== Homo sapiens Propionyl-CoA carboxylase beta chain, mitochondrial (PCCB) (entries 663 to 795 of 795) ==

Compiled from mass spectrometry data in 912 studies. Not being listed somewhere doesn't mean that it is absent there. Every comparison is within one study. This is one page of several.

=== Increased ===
- doxycycline-induced EWSR1-FLI1 knockdown vs untreated, in human MHH-ES-1 Ewing sarcoma cells with doxycycline-inducible EWSR1-FLI1 shRNA: 1.7× (n=3)
- E14 (1 µM, 18 h) vs DMSO, in human MM.1S multiple myeloma cells: 2.2× (n=4)
- RMC-7977 (168 h) vs DMSO, in human PANC-1 pancreatic cancer cells: 1.8× (n=3)
- day 59 duct-like organoids vs day 13 pancreatic progenitors, in pancreatic cells differentiated in vitro from human embryonic stem cell line HUES8: 1.8× (n=3)
- 500 nM brequinar (7 days) vs DMSO, in human PaTu-8902 pancreatic cancer cells: 1.3× (n=3)
- 5 uM brequinar (7 days) vs DMSO, in human PaTu-8902 pancreatic cancer cells: 1.3× (n=3)
- compound T (48 h) vs DMSO, in human PC3 cells: 1.7× (n=3)
- day 18 vs day 0 of neuronal induction, 2D culture, in human ReNcell neural stem cells differentiated into neurons: 1.6× (n=2)
- day 8 vs day 0 of neuronal induction, 3D culture, in human ReNcell neural stem cells differentiated into neurons: 1.5× (n=2)
- day 18 vs day 0 of neuronal induction, 3D culture, in human ReNcell neural stem cells differentiated into neurons: 1.5× (n=2)
- retinoic acid (7 days) vs vehicle, in human SH-SY5Y neuroblastoma cells: 1.9× (n=3)
- differentiated vs undifferentiated, wild type, in human SH-SY5Y neuroblastoma cells: 1.8× (n=3)
- retinoic acid in 10% FBS for 6 days vs undifferentiated, in human SH-SY5Y neuroblastoma cells: 2.1× (n=3)
- retinoic acid then retinoic acid plus TPA in 10% FBS for 6 days vs undifferentiated, in human SH-SY5Y neuroblastoma cells: 2.1× (n=3)
- retinoic acid then retinoic acid plus TPA in 3% FBS for 6 days vs undifferentiated, in human SH-SY5Y neuroblastoma cells: 1.8× (n=3)
- differentiation for 10 days vs undifferentiated, wild type, in human SH-SY5Y neuroblastoma cells: 1.9× (n=3)
- doxycycline-induced EWSR1-FLI1 knockdown vs untreated, in human SK-ES-1 Ewing sarcoma cells with doxycycline-inducible EWSR1-FLI1 shRNA: 1.7× (n=3)
- FB23-2 (8 µM, 24 h) vs DMSO, in patient-derived SU-DIPGXIII diffuse midline glioma cells: 3× (n=3)
- MZ1-resistant vs parental, in human SUM159 breast cancer cells: 1.8× (n=4)
- SW620 vs SW480 cells, in human SW620 colorectal adenocarcinoma cells vs human SW480 colorectal adenocarcinoma cells: 1.3× (n=3)
- PMA-differentiated M0 macrophages vs undifferentiated THP-1 monocytes, in PMA-differentiated human THP-1 macrophages vs human THP-1 cells: 3.4× (n=3)
- CPSF6 knockdown vs non-silencing control, both at 39 °C, in human U-2 OS osteosarcoma cells: 1.5× (n=4)

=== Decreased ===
- PeS-9 (4 µM, 48 h) vs DMSO vehicle, in human 22Rv1 prostate cancer cells: 2.1× (n=3)
- TGF-β1 (2 ng/ml, days 7-13) vs untreated, both at day 13, in primary human alveolar type 2 epithelial cells cultured in decellularized human lung slices (newly synthesized proteins): 3× (n=4)
- Crohn's disease affected area vs control, in ascending colon biopsies from pediatric patients: 2× (n=32)
- ulcerative colitis affected area vs control, in ascending colon biopsies from pediatric patients: 3.8× (n=30)
- EBV infection (2 days) vs uninfected, in primary B cells isolated from human peripheral blood and cultured: 1.5× (n=3)
- EBV infection (4 days) vs uninfected, in primary B cells isolated from human peripheral blood and cultured: 2× (n=3)
- EBV infection (7 days) vs uninfected, in primary B cells isolated from human peripheral blood and cultured: 1.7× (n=3)
- triple-negative breast tumor vs matched adjacent non-tumor tissue, in surgically resected breast tissue from patients with triple-negative breast cancer: 2.1× (n=9)
- BT-549 triple-negative breast cancer cells vs non-tumorigenic MCF-10A cells, in human BT-549 breast cancer cells vs human MCF-10A breast epithelial cells: 9.1× (n=9)
- hESC-macrophage engraftment vs no macrophages, day 3, in engineered cardiac microtissues from human embryonic stem cell-derived cardiomyocytes and fibroblasts: 1.6× (n=7)
- hESC-macrophage engraftment vs no macrophages, day 14, in engineered cardiac microtissues from human embryonic stem cell-derived cardiomyocytes and fibroblasts: 1.6× (n=9)
- 96 h after BCR stimulation vs before stimulation, in primary chronic lymphocytic leukemia B cells from peripheral blood of patients, cultured ex vivo: 2× (n=6)
- primary colorectal cancer tumour vs normal colon tissue, in formalin-fixed paraffin-embedded tissue from colorectal cancer patients: 1.6× (n=16)
- colorectal cancer tumor vs adjacent normal tissue, in colon tissue from colorectal cancer patients: 1.6× (n=45)
- inflamed Crohn's disease vs non-IBD control, in colon mucosa from surgical resections of humans: 1.6× (n=8)
- colorectal cancer vs adenoma, in colorectal carcinoma tissue vs colorectal adenoma tissue: 2.4× (n=30)
- colorectal adenocarcinoma vs matched benign colonic mucosa, in colorectal adenocarcinoma tissue of colorectal cancer patients vs colonic mucosa of colorectal cancer patients: 3.2× (n=15)
- neoplastic parenchyma vs histologically healthy acinar parenchyma, in microdissected parenchymal regions of pancreas from pancreatic ductal adenocarcinoma patients: 2.3× (n=9)
- BRG1 knockout after 8 months vs early time point, in human HCT116 colorectal cancer cells: 1.4× (n=2)
- indisulam (24 h) vs DMSO, in human HCT116 cells: 1.7× (n=6)
- non-peripartum cardiomyopathy vs healthy donors, in left ventricular myocardium of adult women: 1.3× (n=4)
- PLD3 knockout vs wild type, in human HMC3 microglia cells: 1.6× (n=3)
- day 1 vs day 0 of neuronal differentiation, in H9 human embryonic stem cells differentiating into induced neurons by NGN2 induction: 1.4× (n=2)
- Crohn's disease vs healthy control, in intestinal biopsies (ileum or colon) from newly diagnosed, treatment-naive patients and healthy controls: 1.9× (n=67)
- passage 0 vs day 17 of differentiation, in human induced pluripotent stem cells differentiated into keratinocytes in culture: 2.1× (n=5)
- day 4 of differentiation vs day 0 iPSCs, in human Ff-I01 iPSCs differentiated into hepatocyte-like cells in 2D culture: 2.3× (n=2)
- day 7 of differentiation vs day 0 iPSCs, in human Ff-I01 iPSCs differentiated into hepatocyte-like cells in 2D culture: 1.4× (n=3)
- chromophobe renal cell carcinoma tumour vs adjacent healthy kidney tissue, in adjacent non-tumour kidney tissue from patients with chromophobe renal cell carcinoma: 2.4× (n=10)
- polyomavirus BK nephropathy vs stable graft function control, in formalin-fixed paraffin-embedded kidney transplant biopsies from patients: 3× (n=5, technical repeats)
- diabetic kidney disease vs non-diseased kidney, in formalin-fixed paraffin-embedded kidney explant tissue from humans: 1.6× (n=5)
- hepatocellular carcinoma tumor vs adjacent non-tumor tissue, in liver tissue from patients with hepatocellular carcinoma: 2.4× (n=124)
- hepatocellular carcinoma tumor vs matched adjacent non-tumor tissue, in liver tissue of hepatocellular carcinoma patients: 3.5× (n=8)
- lymphocyte-rich hepatocellular carcinoma vs adjacent normal tissue, in formalin-fixed paraffin-embedded liver tissue from patients with hepatocellular carcinoma: 2.2× (n=13)
- squamous cell carcinoma vs adenocarcinoma, in early-stage non-small cell lung cancer tumours: 1.3× (n=32)
- large cell carcinoma vs adenocarcinoma, in early-stage non-small cell lung cancer tumours: 1.4× (n=22)
- TR-57 (150 nM, 48 h) vs DMSO vehicle, in human MDA-MB-231 triple-negative breast cancer cells: 3.7× (n=11)
- MDA-MB-231 triple-negative breast cancer cells vs non-tumorigenic MCF-10A cells, in human MDA-MB-231 breast cancer cells vs human MCF-10A breast epithelial cells: 29× (n=9)
- interferon gamma (M1 polarisation) vs M-CSF-only control, in surface proteins of human monocyte-derived macrophages differentiated in culture from CD14+ blood monocytes: 2.3× (n=2)
- acinar cell carcinoma vs normal, in formalin-fixed paraffin-embedded pancreas tissue from people: 1.7× (n=9)
- pancreatoblastoma vs normal, in formalin-fixed paraffin-embedded pancreas tissue from people: 2.2× (n=9)
- pancreatic ductal adenocarcinoma vs normal, in formalin-fixed paraffin-embedded pancreas tissue from people: 3.6× (n=9)
- PC3 prostate cancer cells vs benign RWPE-1 cells, both in MEM, in human PC3 prostate cancer cells vs human RWPE-1 benign prostate epithelial cells: 1.8× (n=3)
- signet ring carcinoma cells vs non-cancerous epithelial cells, in laser-microdissected cells from formalin-fixed prostate tissue of a patient with signet ring cell carcinoma: 1.8× (n=3)
- JNJ-64619178 plus indisulam (96 h) vs DMSO, in human PSN1 pancreatic cancer cells: 1.7× (n=8)
- 48 h after enzymatic dissociation vs undissociated monolayer, in human induced pluripotent stem cell-derived retinal pigment epithelium monolayers: 1.3× (n=3)
- CTCF degradation by IAA (48 h) vs untreated, in human SEM B-cell acute lymphoblastic leukemia cells carrying an auxin-inducible degron on CTCF: 1.5× (n=3)
- lapatinib plus human serum vs lapatinib alone, in human SK-BR-3 breast cancer cells: 1.6× (n=2)
- 32 °C vs 37 °C in CPSF6 knockdown cells, in human U-2 OS osteosarcoma cells: 1.5× (n=4)
- severe obesity vs non-obese controls, in visceral abdominal adipose tissue of adults: 1.7× (n=16)
- etoposide-resistant WERI-ETOR vs parental WERI-RB1, in human WERI-RB1 retinoblastoma cells: 1.5× (n=5)

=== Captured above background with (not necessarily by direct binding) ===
- BirA*-TLK2 pull-down vs BirA* alone, in streptavidin pull-downs of biotinylated proteins from human AD-293 cells transiently expressing BirA* fusions, grown with biotin: 4.6× (n=9)
- streptolysin O pull-down vs GFP alone, undiluted plasma, in Strep-Tactin pull-downs from pooled human blood plasma: 2.2× (n=3, technical repeats)
- 3xFLAG-AMBRA1 pull-down vs 3xFLAG alone, in anti-FLAG pull-downs from human BT-12 atypical teratoid rhabdoid tumor cells: quantified only in BT12 AMBRA1 (n=5)
- 3xFLAG-AMBRA1 pull-down vs 3xFLAG alone, both with pevonedistat, in anti-FLAG pull-downs from human BT-16 atypical teratoid rhabdoid tumor cells: 2.3× (n=5)
- modified AMANZI A RNA pull-down vs sense control RNA pull-down, in RNA pull-downs from nuclear extract of human cultured cells: 3.2× (n=3)
- unmodified AMANZI A RNA pull-down vs sense control RNA pull-down, in RNA pull-downs from nuclear extract of human cultured cells: 3.1× (n=3)
- AMANZI G RNA pull-down vs sense control RNA pull-down, in RNA pull-downs from nuclear extract of human cultured cells: 3× (n=3)
- PHB2-BirA*-Flag pull-down vs BirA*-Flag alone, in streptavidin pull-downs from human cultured cells expressing BirA*-Flag fusions: 6× (n=3)
- UXT BioID vs EGFP BioID, with FBS, in streptavidin pull-downs of BioID-labelled proteins from human Flp-In T-REx 293 cells: 8.5× (n=3)
- UXT BioID vs EGFP BioID, starvation, in streptavidin pull-downs of BioID-labelled proteins from human Flp-In T-REx 293 cells: 6.1× (n=3)
- Kir2.1 wild-type BioID vs transmembrane control BioID, in BirA*-FLAG bait BioID streptavidin pull-downs from human Flp-In T-REx 293 cells: 4.5× (n=3)
- EHMT2-BirA*Flag pull-down vs BirA*Flag alone, in streptavidin pull-downs from human HEK293 cells: 6.6× (n=3)
- anti-CCT3 IP vs mock IgG IP, cytoplasmic fraction, in pull-downs from the cytoplasmic fraction of DSP-crosslinked human HEK293-F cells: quantified only in cytoplasm CCT3 (n=4)
- C-terminal BirA-PAX3-FOXO1 proximity labelling vs BirA alone, in streptavidin pull-downs of biotinylated proteins from human HEK293T cells: 11× (n=4)
- lysosomal APEX2 (LAMP1) vs cytosolic APEX2 (NES), in streptavidin pull-downs of APEX2-biotinylated proteins from human HEK293T cells: 16× (n=3)
- PRICKLE2 miniTurboID vs miniTurboID alone, in streptavidin pull-downs of biotinylated proteins from human HEK293 T-REx cells expressing miniTurboID-V5: 4.3× (n=5)
- PRICKLE3 miniTurboID vs miniTurboID alone, in streptavidin pull-downs of biotinylated proteins from human HEK293 T-REx cells expressing miniTurboID-V5: 3.1× (n=5)
- StcE E447D pull-down vs unenriched lysate, in StcE E447D mucin pull-downs from human K562 leukemia cell lysate vs human K562 leukemia cell lysate: 12× (n=3)
- IFNAR2-TurboID vs Lyn11-GFP-TurboID, no IFN-α2, in streptavidin pull-downs of biotinylated proteins from human MRC-5/hTERT lung fibroblasts expressing TurboID fusions: 11× (n=3)
- IFNAR2-TurboID vs Lyn11-GFP-TurboID, both with IFN-α2 for 20 min, in streptavidin pull-downs of biotinylated proteins from human MRC-5/hTERT lung fibroblasts expressing TurboID fusions: 4.3× (n=3)
- TYK2-TurboID vs TurboID-GFP-NES, no IFN-α2, in streptavidin pull-downs of biotinylated proteins from human MRC-5/hTERT lung fibroblasts expressing TurboID fusions: quantified only in TYK2 0 min (n=3)
- TYK2-TurboID vs TurboID-GFP-NES, both with IFN-α2 for 20 min, in streptavidin pull-downs of biotinylated proteins from human MRC-5/hTERT lung fibroblasts expressing TurboID fusions: quantified only in TYK2 20 min (n=3)
- TYK2-TurboID vs TurboID-GFP-NES, both with IFN-α2 for 120 min, in streptavidin pull-downs of biotinylated proteins from human MRC-5/hTERT lung fibroblasts expressing TurboID fusions: quantified only in TYK2 120 min (n=3)
- 3D spheres enriched for cancer stem cells vs adherent 2D culture, in primary high-grade serous ovarian cancer cells derived from patient ascites and cultured ex vivo: 1.9× (n=10)
- Env BioID vs negative control, in BioID proximity-labelled proteins from human T-REx HEK293 cells: 8.4× (n=4)
- NS2A BioID vs negative control, in BioID proximity-labelled proteins from human T-REx HEK293 cells: 7.9× (n=3)
- NS2B BioID vs negative control, in BioID proximity-labelled proteins from human T-REx HEK293 cells: 5.4× (n=4)
- NS4A BioID vs negative control, in BioID proximity-labelled proteins from human T-REx HEK293 cells: 5.2× (n=4); this study has 2 more such comparisons
- YFP-PML pull-down vs wild-type control pull-down, both untreated, in anti-GFP nanobody pull-downs from nuclear extracts of human U2OS cells: quantified only in YFP-PML untreated (n=4)
- YFP-PML pull-down vs wild-type control pull-down, both treated with 1 uM arsenic for 2 h, in anti-GFP nanobody pull-downs from nuclear extracts of human U2OS cells: quantified only in YFP-PML arsenic (n=4)
- TurboID-RPA2 dark vs TurboID-mCherry-Cry2 control, in streptavidin pull-downs of biotinylated proteins from human U-2 OS cells expressing TurboID-RPA2-mCherry-Cry2 vs streptavidin pull-downs of biotinylated proteins from human U-2 OS cells expressing TurboID-mCherry-Cry2: 2.1× (n=6, technical repeats)
- G3BP1-APEX vs NES-APEX pull-down, both with DMSO and arsenate stress, in streptavidin pull-downs of APEX-biotinylated proteins from tetracycline-induced human U2OS cells under sodium arsenate stress: 2.1× (n=3)
- MX2-TurboID fusion vs TurboID released from MX2 (T2A control), no interferon, in streptavidin pull-downs of biotinylated proteins from human U87-MG cells expressing doxycycline-induced MX2 constructs with TurboID: 3.6× (n=4)
- MX2-TurboID fusion vs TurboID released from MX2 (T2A control), both infected with HSV-1, in streptavidin pull-downs of biotinylated proteins from human U87-MG cells expressing doxycycline-induced MX2 constructs with TurboID: 3.8× (n=4)

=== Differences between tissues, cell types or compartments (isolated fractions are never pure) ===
- primary adipocytes vs stromal vascular fraction, in Homo sapiens: 1.7× higher (n=7)
- density fraction 7 (mitochondria-enriched EVs) vs fraction 4 (endo-lysosomal-enriched EVs), in extracellular vesicles isolated by density gradient from postmortem brain tissue of individuals with Alzheimer's disease: 2.6× higher (n=8)
- density fraction 8 vs fraction 1, in extracellular vesicles isolated by density gradient from postmortem brain tissue of individuals with Alzheimer's disease: 2.7× higher (n=5)
- membrane/organelle fraction vs cytosol, resting cells, in Homo sapiens CD4+ T cells: 3.9× higher (n=3)
- supermeres vs extracellular vesicle pellet, 3D culture, in conditioned medium of human DiFi colorectal cancer cells: quantified only in EV pellet 3D (n=3)
- foreskin fibroblasts vs H9 embryonic stem cells, in Homo sapiens: 1.5× lower (n=3)
- nuclear vs cytoplasmic fraction, mock-infected, in Homo sapiens foreskin fibroblasts: 6.6× lower (n=3)
- immortalized HCMEC/D3 cells vs primary HBMVEC, in Homo sapiens: 1.7× lower (n=3)
- hepatic stellate cells vs hepatocytes, in Homo sapiens: 77× lower (n=3)
- HepG2 cells vs PH5CH hepatocytes, in Homo sapiens: 5.7× higher (n=3)
- HLE cells vs PH5CH hepatocytes, in Homo sapiens: 2× lower (n=3)
- HUVECs vs iPSCs, in Homo sapiens: 2.9× lower (n=3)
- neurites vs somata, wild-type ZNF804A, in Homo sapiens iPSC-derived cortical neurons: 1.8× lower (n=5)
- KURAMOCHI vs OVSAHO cells, in Homo sapiens: 2.2× lower (n=6)
- KURAMOCHI vs NIHOVCAR3 cells, in Homo sapiens: 2.8× higher (n=6)
- KURAMOCHI vs CAOV3 cells, in Homo sapiens: 2.1× higher (n=6)
- CD44-negative GLAST-negative oligodendrocyte-like cells vs CD44-positive GLAST-positive astrocyte-like cells, in sorted cells of the IDH1-mutant astrocytoma-derived line LGG275 after growth factor withdrawal: 1.6× lower (n=3)
- liver sinusoidal endothelial cells vs hepatocytes, in Homo sapiens: 84× lower (n=3)
- MoVes vs small EVs, in extracellular vesicles from human MDA-MB-231 breast cancer cells: quantified only in MoVes (n=3)
- nucleus vs whole cell input, in human neural stem cells: 1.6× lower (n=4)
- nucleus vs cytosol, in human neural stem cells: 1.7× lower (n=4)
- islets vs exocrine tissue, non-pregnant, in Homo sapiens: 1.6× lower (n=6)
- RKO cells vs iPSCs, in Homo sapiens: 3.2× lower (n=3)
- subacromial bursa vs supraspinatus tendon, in Homo sapiens: 1.9× higher (n=7)
- visceral vs subcutaneous adipose tissue, in Homo sapiens: 1.9× higher (n=32)
- white matter vs cortex in control brain, in laser-microdissected formalin-fixed post-mortem human brain tissue: 1.7× lower (n=3)

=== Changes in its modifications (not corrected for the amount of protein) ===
- Y486 phosphotyrosine (P05166): CRP-XL (10 µg/ml, 5 min) vs resting, in washed blood platelets from healthy adult volunteers: 1.7× lower (n=5)